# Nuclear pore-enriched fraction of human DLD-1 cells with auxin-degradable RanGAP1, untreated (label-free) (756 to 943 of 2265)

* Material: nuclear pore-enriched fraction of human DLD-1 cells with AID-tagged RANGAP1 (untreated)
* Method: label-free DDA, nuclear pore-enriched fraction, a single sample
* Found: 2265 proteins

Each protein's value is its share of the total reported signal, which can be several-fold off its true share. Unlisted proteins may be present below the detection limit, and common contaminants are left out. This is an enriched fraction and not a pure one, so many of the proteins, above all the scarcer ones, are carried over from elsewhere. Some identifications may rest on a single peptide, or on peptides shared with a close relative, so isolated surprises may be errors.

NARS1 (Asparagine--tRNA ligase, cytoplasmic) [O43776]: 99 ppm, usual location: cytoplasm; PLS1 (Plastin-1) [Q14651]: 99 ppm, usual location: cytoplasm and cell projection; NHS (Actin remodeling regulator NHS) [Q6T4R5]: 99 ppm, usual location: apical cell membrane and cell projection; EMC1 (ER membrane protein complex subunit 1) [Q8N766]: 98 ppm, usual location: endoplasmic reticulum; USP6NL (USP6 N-terminal-like protein) [Q92738]: 98 ppm, usual location: Golgi and cytoplasmic vesicle; SMC2 (Structural maintenance of chromosomes protein 2) [O95347]: 98 ppm, usual location: nucleus and cytoplasm; ELOA (Elongin-A) [Q14241]: 98 ppm, usual location: nucleus; SNU13 (NHP2-like protein 1) [P55769]: 97 ppm, usual location: nucleus and nucleolus; MAD1L1 (Mitotic spindle assembly checkpoint protein MAD1) [Q9Y6D9]: 97 ppm, usual location: nucleus and chromosome; CFL1 (Cofilin-1) [P23528]: 97 ppm, usual location: nucleus and cytoplasm; SHROOM3 (Protein Shroom3) [Q8TF72]: 97 ppm, usual location: cell junction and adherens junction; NELFE (Negative elongation factor E) [P18615]: 97 ppm, usual location: nucleus and chromosome; HNRNPDL (Heterogeneous nuclear ribonucleoprotein D-like) [O14979]: 97 ppm, usual location: nucleus and cytoplasm; AP2M1 (AP-2 complex subunit mu) [Q96CW1]: 96 ppm, usual location: cell membrane and membrane; ACTR5 (Actin-related protein 5) [Q9H9F9]: 96 ppm, usual location: nucleus and cytoplasm; RDX (Radixin) [P35241]: 95 ppm, usual location: cell membrane and cytoplasm.
OCLN (Occludin) [Q16625]: 95 ppm, usual location: cell membrane and cell junction; EEF1G (Elongation factor 1-gamma) [P26641]: 95 ppm; TJP3 (Tight junction protein ZO-3) [O95049]: 94 ppm, usual location: cell membrane and cell junction; PHF5A (PHD finger-like domain-containing protein 5A) [Q7RTV0]: 94 ppm, usual location: nucleus; SHOC2 (Leucine-rich repeat protein SHOC-2) [Q9UQ13]: 94 ppm, usual location: cytoplasm and nucleus; RPL5 (Large ribosomal subunit protein uL18) [P46777]: 94 ppm, usual location: cytoplasm and nucleus; TFIP11 (Tuftelin-interacting protein 11) [Q9UBB9]: 93 ppm, usual location: cytoplasm and nucleus; SLC12A2 (Solute carrier family 12 member 2) [P55011]: 93 ppm, usual location: basolateral cell membrane; YTHDC2 (3'-5' RNA helicase YTHDC2) [Q9H6S0]: 93 ppm, usual location: cytoplasm and perinuclear region; GTF2I (General transcription factor II-I) [P78347]: 93 ppm, usual location: cytoplasm and nucleus; VASP (Vasodilator-stimulated phosphoprotein) [P50552]: 93 ppm, usual location: cytoplasm and cytoskeleton; CEP170 (Centrosomal protein of 170 kDa) [Q5SW79]: 93 ppm, usual location: cytoplasm and cytoskeleton; MYH10 (Myosin-10) [P35580]: 93 ppm, usual location: cell projection and lamellipodium; ORC2 (Origin recognition complex subunit 2) [Q13416]: 92 ppm, usual location: nucleus; SMNDC1 (Survival of motor neuron-related-splicing factor 30) [O75940]: 92 ppm, usual location: nucleus and cajal body; PRDX2 (Peroxiredoxin-2) [P32119]: 92 ppm, usual location: cytoplasm.
ACAT1 (Acetyl-CoA acetyltransferase, mitochondrial) [P24752]: 92 ppm, usual location: mitochondrion; TFCP2 (Alpha-globin transcription factor CP2) [Q12800]: 92 ppm, usual location: nucleus; STAG1 (Cohesin subunit SA-1) [Q8WVM7]: 91 ppm, usual location: nucleus and chromosome; ARHGAP32 (Rho GTPase-activating protein 32) [A7KAX9]: 91 ppm, usual location: postsynaptic density and cell projection; CENPB (Major centromere autoantigen B) [P07199]: 91 ppm, usual location: nucleus and chromosome; CDK1 (Cyclin-dependent kinase 1) [P06493]: 91 ppm, usual location: nucleus and cytoplasm; TLK1 (Serine/threonine-protein kinase tousled-like 1) [Q9UKI8]: 91 ppm, usual location: nucleus; VAPA (Vesicle-associated membrane protein-associated protein A) [Q9P0L0]: 91 ppm, usual location: endoplasmic reticulum and cell membrane; CBX4 (E3 SUMO-protein ligase CBX4) [O00257]: 91 ppm, usual location: nucleus; EML3 (Echinoderm microtubule-associated protein-like 3) [Q32P44]: 91 ppm, usual location: cytoplasm and cytoskeleton; PQBP1 (Polyglutamine-binding protein 1) [O60828]: 90 ppm, usual location: nucleus and cytoplasmic granule; KLHDC4 (Kelch domain-containing protein 4) [Q8TBB5]: 90 ppm; EXOSC5 (Exosome complex component RRP46) [Q9NQT4]: 90 ppm, usual location: nucleus and nucleolus; FARSA (Phenylalanine--tRNA ligase alpha subunit) [Q9Y285]: 90 ppm, usual location: cytoplasm; YTHDF3 (YTH domain-containing family protein 3) [Q7Z739]: 90 ppm, usual location: cytoplasm and cytosol; PPP1R9A (Neurabin-1) [Q9ULJ8]: 89 ppm, usual location: cytoplasm and cytoskeleton.
MAGI1 (Membrane-associated guanylate kinase, WW and PDZ domain-containing protein 1) [Q96QZ7]: 89 ppm, usual location: cell junction and tight junction; LSR (Lipolysis-stimulated lipoprotein receptor) [Q86X29]: 88 ppm, usual location: cell membrane and cell junction; CAPRIN1 (Caprin-1) [Q14444]: 88 ppm, usual location: cytoplasm and cytoplasmic ribonucleoprotein granule; HP1BP3 (Heterochromatin protein 1-binding protein 3) [Q5SSJ5]: 87 ppm, usual location: nucleus and chromosome; EBNA1BP2 (Probable rRNA-processing protein EBP2) [Q99848]: 87 ppm, usual location: nucleus and nucleolus; WDR11 (WD repeat-containing protein 11) [Q9BZH6]: 87 ppm, usual location: cytoplasm and cytoskeleton; DST (Dystonin) [Q03001]: 87 ppm, usual location: cytoplasm and cytoskeleton; PPP1R12C (Protein phosphatase 1 regulatory subunit 12C) [Q9BZL4]: 87 ppm, usual location: cytoplasm and cytoskeleton; ACOT13 (Acyl-coenzyme A thioesterase 13) [Q9NPJ3]: 86 ppm, usual location: cytoplasm and cytosol; DDX52 (Probable ATP-dependent RNA helicase DDX52) [Q9Y2R4]: 86 ppm, usual location: nucleus and nucleolus; RSBN1L (Lysine-specific demethylase RSBN1L) [Q6PCB5]: 86 ppm, usual location: nucleus; RPS7 (Small ribosomal subunit protein eS7) [P62081]: 86 ppm, usual location: cytoplasm and cytoskeleton; PARD3 (Partitioning defective 3 homolog) [Q8TEW0]: 86 ppm, usual location: cytoplasm and endomembrane system; SPEN (Msx2-interacting protein) [Q96T58]: 86 ppm, usual location: nucleus; CSNK1G3 (Casein kinase I isoform gamma-3) [Q9Y6M4]: 85 ppm, usual location: cytoplasm; PATJ (InaD-like protein) [Q8NI35]: 85 ppm, usual location: cell junction and tight junction.
LASP1 (LIM and SH3 domain protein 1) [Q14847]: 85 ppm, usual location: cytoplasm and cell cortex; HSP90AB1 (Heat shock protein HSP 90-beta) [P08238]: 84 ppm, usual location: cytoplasm and melanosome; HMMR (Hyaluronan mediated motility receptor) [O75330]: 84 ppm, usual location: cell surface and cytoplasm; APOBEC3B (DNA dC->dU-editing enzyme APOBEC-3B) [Q9UH17]: 83 ppm, usual location: nucleus; ALDH16A1 (Aldehyde dehydrogenase family 16 member A1) [Q8IZ83]: 83 ppm; PPIL2 (RING-type E3 ubiquitin-protein ligase PPIL2) [Q13356]: 83 ppm, usual location: nucleus; RPS18 (Small ribosomal subunit protein uS13) [P62269]: 83 ppm, usual location: cytoplasm; ZMYM4 (Zinc finger MYM-type protein 4) [Q5VZL5]: 82 ppm; SRPK1 (SRSF protein kinase 1) [Q96SB4]: 82 ppm, usual location: cytoplasm and nucleus; TARS1 (Threonine--tRNA ligase 1, cytoplasmic) [P26639]: 82 ppm, usual location: cytoplasm; SNRNP27 (U4/U6.U5 small nuclear ribonucleoprotein 27 kDa protein) [Q8WVK2]: 81 ppm, usual location: nucleus; SRSF9 (Serine/arginine-rich splicing factor 9) [Q13242]: 81 ppm, usual location: nucleus; POLDIP3 (Polymerase delta-interacting protein 3) [Q9BY77]: 81 ppm, usual location: nucleus and cytoplasm; YARS1 (Tyrosine--tRNA ligase, cytoplasmic) [P54577]: 81 ppm, usual location: cytoplasm and nucleus; DNAJB1 (DnaJ homolog subfamily B member 1) [P25685]: 81 ppm, usual location: cytoplasm and nucleus; KDM5A (Lysine-specific demethylase 5A) [P29375]: 80 ppm, usual location: nucleus and nucleolus.
ELAVL1 (ELAV-like protein 1) [Q15717]: 80 ppm, usual location: cytoplasm and nucleus; ZNF326 (DBIRD complex subunit ZNF326) [Q5BKZ1]: 80 ppm, usual location: nucleus; PAXBP1 (PAX3- and PAX7-binding protein 1) [Q9Y5B6]: 80 ppm, usual location: nucleus; RPL8 (Large ribosomal subunit protein uL2) [P62917]: 79 ppm, usual location: cytoplasm; DDX3Y (ATP-dependent RNA helicase DDX3Y) [O15523]: 79 ppm, usual location: cytoplasm and nucleus; RPL23 (Large ribosomal subunit protein uL14) [P62829]: 78 ppm, usual location: cytoplasm; SMARCB1 (SWI/SNF-related matrix-associated actin-dependent regulator of chromatin subfamily B member 1) [Q12824]: 78 ppm, usual location: nucleus; RPL24 (Large ribosomal subunit protein eL24) [P83731]: 78 ppm, usual location: cytoplasm; NSMCE4A (Non-structural maintenance of chromosomes element 4 homolog A) [Q9NXX6]: 77 ppm, usual location: nucleus and chromosome; CMTR1 (Cap-specific mRNA (nucleoside-2'-O-)-methyltransferase 1) [Q8N1G2]: 77 ppm, usual location: nucleus; CDH3 (Cadherin-3) [P22223]: 76 ppm, usual location: cell membrane; CCT2 (T-complex protein 1 subunit beta) [P78371]: 76 ppm, usual location: cytoplasm; SRSF10 (Serine/arginine-rich splicing factor 10) [O75494]: 76 ppm, usual location: nucleus and cytoplasm; EHMT2 (Histone-lysine N-methyltransferase EHMT2) [Q96KQ7]: 76 ppm, usual location: nucleus and chromosome; CABIN1 (Calcineurin-binding protein cabin-1) [Q9Y6J0]: 76 ppm, usual location: nucleus; PAK4 (Serine/threonine-protein kinase PAK 4) [O96013]: 76 ppm, usual location: cytoplasm.
CCN2 (CCN family member 2) [P29279]: 76 ppm, usual location: secreted and extracellular space; TAOK1 (Serine/threonine-protein kinase TAO1) [Q7L7X3]: 76 ppm, usual location: cytoplasm; PLK1 (Serine/threonine-protein kinase PLK1) [P53350]: 75 ppm, usual location: nucleus and chromosome; MBD2 (Methyl-CpG-binding domain protein 2) [Q9UBB5]: 75 ppm, usual location: nucleus and chromosome; PPIL1 (Peptidyl-prolyl cis-trans isomerase-like 1) [Q9Y3C6]: 75 ppm, usual location: nucleus; PHC2 (Polyhomeotic-like protein 2) [Q8IXK0]: 75 ppm, usual location: nucleus; SLAIN2 (SLAIN motif-containing protein 2) [Q9P270]: 74 ppm, usual location: cytoplasm and cytoskeleton; SUMO2 (Small ubiquitin-related modifier 2) [P61956]: 74 ppm, usual location: nucleus and pml body; PINX1 (PIN2/TERF1-interacting telomerase inhibitor 1) [Q96BK5]: 74 ppm, usual location: nucleus and nucleolus; MVP (Major vault protein) [Q14764]: 74 ppm, usual location: cytoplasm and nucleus; C2CD5 (C2 domain-containing protein 5) [Q86YS7]: 74 ppm, usual location: cytoplasmic vesicle membrane and cytoplasm; MTCL1 (Microtubule cross-linking factor 1) [Q9Y4B5]: 74 ppm, usual location: lateral cell membrane and apical cell membrane; G3BP2 (Ras GTPase-activating protein-binding protein 2) [Q9UN86]: 73 ppm, usual location: cytoplasm and stress granule; CHAF1A (Chromatin assembly factor 1 subunit A) [Q13111]: 73 ppm, usual location: nucleus; RACGAP1 (Rac GTPase-activating protein 1) [Q9H0H5]: 73 ppm, usual location: nucleus and cytoplasm; RBM17 (Splicing factor 45) [Q96I25]: 73 ppm, usual location: nucleus.
PTPN2 (Tyrosine-protein phosphatase non-receptor type 2) [P17706]: 73 ppm, usual location: endoplasmic reticulum and nucleus; RSRC2 (Arginine/serine-rich coiled-coil protein 2) [Q7L4I2]: 73 ppm; ABCE1 (ATP-binding cassette sub-family E member 1) [P61221]: 72 ppm, usual location: cytoplasm and mitochondrion; TAF1 (Transcription initiation factor TFIID subunit 1) [P21675]: 72 ppm, usual location: nucleus; CXXC1 (CXXC-type zinc finger protein 1) [Q9P0U4]: 72 ppm, usual location: nucleus; MAP4K4 (Mitogen-activated protein kinase kinase kinase kinase 4) [O95819]: 72 ppm, usual location: cytoplasm; NUP85 (Nuclear pore complex protein Nup85) [Q9BW27]: 72 ppm, usual location: nucleus and nuclear pore complex; MYBBP1A (Myb-binding protein 1A) [Q9BQG0]: 72 ppm, usual location: cytoplasm and nucleus; DLG5 (Disks large homolog 5) [Q8TDM6]: 72 ppm, usual location: cell junction and cell membrane; MEAF6 (Chromatin modification-related protein MEAF6) [Q9HAF1]: 71 ppm, usual location: nucleus and nucleolus; HMGN2 (Non-histone chromosomal protein HMG-17) [P05204]: 71 ppm, usual location: nucleus and cytoplasm; VDAC3 (Non-selective voltage-gated ion channel VDAC3) [Q9Y277]: 71 ppm, usual location: mitochondrion and membrane; MATR3 (Matrin-3) [P43243]: 71 ppm, usual location: nucleus; PLEKHA7 (Pleckstrin homology domain-containing family A member 7) [Q6IQ23]: 71 ppm, usual location: cell junction and adherens junction; SNRPD1 (Small nuclear ribonucleoprotein Sm D1) [P62314]: 70 ppm, usual location: cytoplasm and cytosol; NHSL1 (NHS-like protein 1) [Q5SYE7]: 70 ppm.
UHRF2 (E3 ubiquitin-protein ligase UHRF2) [Q96PU4]: 70 ppm, usual location: nucleus and chromosome; POLR1F (DNA-directed RNA polymerase I subunit RPA43) [Q3B726]: 70 ppm, usual location: nucleus and nucleolus; YBX1 (Y-box-binding protein 1) [P67809]: 70 ppm, usual location: cytoplasm and nucleus; SHMT2 (Serine hydroxymethyltransferase, mitochondrial) [P34897]: 69 ppm, usual location: mitochondrion and cytoplasm; ZNF318 (Zinc finger protein 318) [Q5VUA4]: 69 ppm, usual location: nucleus; PYM1 (Partner of Y14 and mago) [Q9BRP8]: 69 ppm, usual location: cytoplasm and nucleus; CSNK1A1 (Casein kinase I isoform alpha) [P48729]: 69 ppm, usual location: cytoplasm and cytoskeleton; PRRC2A (Protein PRRC2A) [P48634]: 68 ppm, usual location: cytoplasm and nucleus; ZC3H18 (Zinc finger CCCH domain-containing protein 18) [Q86VM9]: 68 ppm, usual location: nucleus; SH3PXD2B (SH3 and PX domain-containing protein 2B) [A1X283]: 68 ppm, usual location: cytoplasm and cell projection; SQSTM1 (Sequestosome-1) [Q13501]: 68 ppm, usual location: cytoplasmic vesicle and autophagosome; GNL3 (Guanine nucleotide-binding protein-like 3) [Q9BVP2]: 68 ppm, usual location: nucleus and nucleolus; EIF3A (Eukaryotic translation initiation factor 3 subunit A) [Q14152]: 67 ppm, usual location: cytoplasm; UTP20 (Small subunit processome component 20 homolog) [O75691]: 67 ppm, usual location: nucleus and nucleolus; TXLNG (Gamma-taxilin) [Q9NUQ3]: 67 ppm, usual location: nucleus and cytoplasm; TLK2 (Serine/threonine-protein kinase tousled-like 2) [Q86UE8]: 67 ppm, usual location: nucleus and nucleoplasm.
PAFAH1B1 (Platelet-activating factor acetylhydrolase IB subunit beta) [P43034]: 67 ppm, usual location: cytoplasm and cytoskeleton; PRPF38B (Pre-mRNA-splicing factor 38B) [Q5VTL8]: 67 ppm, usual location: nucleus; METAP2 (Methionine aminopeptidase 2) [P50579]: 66 ppm, usual location: cytoplasm; PPIL4 (Peptidyl-prolyl cis-trans isomerase-like 4) [Q8WUA2]: 66 ppm, usual location: nucleus; WASF2 (Actin-binding protein WASF2) [Q9Y6W5]: 66 ppm, usual location: cytoplasm and cytoskeleton; TRIM3 (Tripartite motif-containing protein 3) [O75382]: 66 ppm, usual location: cytoplasm and early endosome; EDC3 (Enhancer of mRNA-decapping protein 3) [Q96F86]: 66 ppm, usual location: cytoplasm and p-body; AGR2 (Anterior gradient protein 2 homolog) [O95994]: 66 ppm, usual location: secreted and endoplasmic reticulum; L3MBTL2 (Lethal(3)malignant brain tumor-like protein 2) [Q969R5]: 66 ppm, usual location: nucleus; ACLY (ATP-citrate synthase) [P53396]: 66 ppm, usual location: cytoplasm and cytosol; MRM3 (rRNA methyltransferase 3, mitochondrial) [Q9HC36]: 66 ppm, usual location: mitochondrion; PARD6B (Partitioning defective 6 homolog beta) [Q9BYG5]: 65 ppm, usual location: cytoplasm and cell membrane; RPS15 (Small ribosomal subunit protein uS19) [P62841]: 65 ppm, usual location: cytoplasm; CROCC (Rootletin) [Q5TZA2]: 65 ppm, usual location: cytoplasm and cytoskeleton; RPS5 (Small ribosomal subunit protein uS7) [P46782]: 65 ppm, usual location: cytoplasm and nucleus; RPS12 (Small ribosomal subunit protein eS12) [P25398]: 65 ppm, usual location: cytoplasm and nucleus.
PDS5A (Sister chromatid cohesion protein PDS5 homolog A) [Q29RF7]: 65 ppm, usual location: nucleus; ENAH (Protein enabled homolog) [Q8N8S7]: 65 ppm, usual location: cytoplasm and cytoskeleton; RPS19 (Small ribosomal subunit protein eS19) [P39019]: 65 ppm, usual location: cytoplasm and nucleus; PTBP3 (Polypyrimidine tract-binding protein 3) [O95758]: 64 ppm; DDB2 (DNA damage-binding protein 2) [Q92466]: 64 ppm, usual location: nucleus and chromosome; ARHGAP17 (Rho GTPase-activating protein 17) [Q68EM7]: 64 ppm, usual location: membrane and cytoplasm; NPM3 (Nucleoplasmin-3) [O75607]: 63 ppm, usual location: nucleus and nucleolus; RPN2 (Dolichyl-diphosphooligosaccharide--protein glycosyltransferase subunit 2) [P04844]: 63 ppm, usual location: endoplasmic reticulum; ZBTB7B (Zinc finger and BTB domain-containing protein 7B) [O15156]: 63 ppm, usual location: nucleus; POLR2E (DNA-directed RNA polymerases I, II, and III subunit RPABC1) [P19388]: 63 ppm, usual location: nucleus and nucleolus; SPATS2L (SPATS2-like protein) [Q9NUQ6]: 63 ppm, usual location: cytoplasm and nucleus; LEO1 (RNA polymerase-associated protein LEO1) [Q8WVC0]: 63 ppm, usual location: nucleus; NRF1 (Nuclear respiratory factor 1) [Q16656]: 63 ppm, usual location: nucleus; CDC73 (Parafibromin) [Q6P1J9]: 62 ppm, usual location: nucleus; GLYR1 (Cytokine-like nuclear factor N-PAC) [Q49A26]: 62 ppm, usual location: nucleus and chromosome; SENP1 (Sentrin-specific protease 1) [Q9P0U3]: 62 ppm, usual location: nucleus and cytoplasm.
MED19 (Mediator of RNA polymerase II transcription subunit 19) [A0JLT2]: 62 ppm, usual location: nucleus; MORF4L1 (Mortality factor 4-like protein 1) [Q9UBU8]: 61 ppm, usual location: nucleus; RNF2 (E3 ubiquitin-protein ligase RING2) [Q99496]: 61 ppm, usual location: nucleus and cytoplasm; L3MBTL3 (Lethal(3)malignant brain tumor-like protein 3) [Q96JM7]: 61 ppm, usual location: nucleus; SRPRA (Signal recognition particle receptor subunit alpha) [P08240]: 60 ppm, usual location: endoplasmic reticulum; HNRNPUL1 (Heterogeneous nuclear ribonucleoprotein U-like protein 1) [Q9BUJ2]: 60 ppm, usual location: nucleus; MTHFD2 (Bifunctional methylenetetrahydrofolate dehydrogenase/cyclohydrolase, mitochondrial) [P13995]: 60 ppm, usual location: mitochondrion; DDX27 (Probable ATP-dependent RNA helicase DDX27) [ENSG00000124228]: 60 ppm; DDX24 (ATP-dependent RNA helicase DDX24) [Q9GZR7]: 60 ppm, usual location: cytoplasm and nucleus; DCTN1 (Dynactin subunit 1) [Q14203]: 60 ppm, usual location: cytoplasm and cytoskeleton; ZC3H14 (Zinc finger CCCH domain-containing protein 14) [Q6PJT7]: 60 ppm, usual location: nucleus and cytoplasm; PKP4 (Plakophilin-4) [Q99569]: 60 ppm, usual location: cell junction and desmosome.